**RGP3 UDP-arabinopyranose mutase 3 in Arabidopsis thaliana [O22666]**

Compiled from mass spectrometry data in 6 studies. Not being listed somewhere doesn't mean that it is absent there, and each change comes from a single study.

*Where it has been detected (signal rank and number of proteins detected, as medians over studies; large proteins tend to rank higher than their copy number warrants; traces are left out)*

seed: no. 340 of 7800 (1 study)
dry seed: no. 1600 of 2800 (1 study)

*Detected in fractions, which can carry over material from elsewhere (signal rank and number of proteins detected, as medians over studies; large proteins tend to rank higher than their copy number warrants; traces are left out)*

seed, monosomes: no. 620 of 6300 (1 study)
seed, polysomes: no. 1500 of 5300 (1 study)

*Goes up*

whole seedlings of Arabidopsis thaliana Col-0 grown 3 days in the dark; 72 h white light vs 0 h (etiolated): 2.4x (n=3)
whole seedlings of Arabidopsis thaliana Col-0 grown 3 days in the dark; 96 h white light vs 0 h (etiolated): 2.3x (n=3)

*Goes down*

3-day-old Arabidopsis thaliana seedlings; heterozygous uS10c deletion vs wild type: 1.9x (n=3)
rof1 rof2 double mutant Arabidopsis thaliana seedlings vs wild-type Arabidopsis thaliana seedlings; rof1 rof2 double mutant vs wild type, both at 22 °C: 2.6x (n=3)